**Drosophila melanogaster Gpo1, Glycerol-3-phosphate dehydrogenase**

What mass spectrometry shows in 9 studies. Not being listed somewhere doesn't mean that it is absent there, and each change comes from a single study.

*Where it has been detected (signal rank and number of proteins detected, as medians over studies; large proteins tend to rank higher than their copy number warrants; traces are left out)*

  flight muscle [#24 of 2200 (1 study)]
  whole body [#180 of 4300 (2 studies, 91 to 260)]
  head [#200 of 5100 (2 studies, 170 to 240)]
  prepupa [#800 of 6900 (1 study)]
  larva [#710 of 5100 (2 studies)]

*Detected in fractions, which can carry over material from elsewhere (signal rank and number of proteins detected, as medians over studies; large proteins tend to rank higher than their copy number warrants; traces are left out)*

  brain, mitochondria [#140 of 2000 (1 study)]
  S2 cells, lipid droplets [#1100 of 4100 (1 study)]

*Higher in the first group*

  POLγ exonuclease-deficient mtDNA mutator vs tamas wild-type control [fat body of third instar Drosophila melanogaster larvae]: 1.5× (n=4)

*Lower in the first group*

  salm knockdown vs wild type [indirect flight muscles of adult Drosophila melanogaster]: 4× (n=2)

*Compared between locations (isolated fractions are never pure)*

  jump muscle vs flight muscle [Drosophila melanogaster]: 12× lower (n=2)